**Proteins co-purifying with FLAG-tagged 5MP1 (BZW2) from human HEK293T cells, compared with a control anti-FLAG purification**

5MP1, encoded by BZW2, is an eIF5-mimic protein. Its W2 domain resembles those of eIF5 and the eIF2B epsilon subunit, and it competes with eIF5 for the eIF2 complex, which delivers initiator tRNA to the ribosome, so it tunes translation initiation. FLAG-tagged wild-type 5MP1 was transiently expressed in HEK293T cells and purified in one step on anti-FLAG resin. The controls were anti-FLAG purifications without the tagged bait, and the gel lanes were cut into slices for mass spectrometry.

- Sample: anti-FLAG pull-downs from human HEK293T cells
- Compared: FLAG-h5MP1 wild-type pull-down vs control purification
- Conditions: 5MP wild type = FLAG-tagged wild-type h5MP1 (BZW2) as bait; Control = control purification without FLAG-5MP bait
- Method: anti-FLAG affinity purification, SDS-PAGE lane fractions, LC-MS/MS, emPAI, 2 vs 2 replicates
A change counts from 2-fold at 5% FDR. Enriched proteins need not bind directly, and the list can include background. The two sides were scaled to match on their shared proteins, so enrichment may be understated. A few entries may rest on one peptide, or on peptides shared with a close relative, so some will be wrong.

Of 528 proteins tested, 4 were enriched.

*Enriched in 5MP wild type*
Eukaryotic translation initiation factor 2 subunit 1 (EIF2S1): 1400x, 2/2 agree; Basic leucine zipper and W2 domain-containing protein 2 (BZW2): 1100x, 2/2 agree; Translation initiation factor eIF2B subunit gamma (EIF2B3): 180x, 2/2 agree; Translation initiation factor eIF2B subunit alpha (EIF2B1): 64x, 2/2 agree.

Besides the bait, the enriched proteins include the alpha subunit of eIF2 and the alpha and gamma subunits of its guanine nucleotide exchange factor eIF2B. This fits the role of 5MP as a mimic of eIF5 and eIF2B epsilon that binds the eIF2 ternary-complex machinery. Because the control purifications contain almost none of these proteins, the fold values are very large and mostly show presence against near-absence, not precise ratios.